RLA1 (60S acidic ribosomal protein P1), Salmo salar

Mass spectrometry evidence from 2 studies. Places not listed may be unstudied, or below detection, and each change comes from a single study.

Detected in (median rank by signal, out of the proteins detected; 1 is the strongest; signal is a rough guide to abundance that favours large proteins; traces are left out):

• pituitary gland  rank 380 of 9400 (1 study)
• medulla oblongata  rank 750 of 9100 (1 study)
• skin mucus  rank 250 of 860 (1 study)
• cerebellum  rank 930 of 9300 (1 study)
• telencephalon  rank 960 of 9700 (1 study)
• optic tectum  rank 1100 of 9400 (1 study)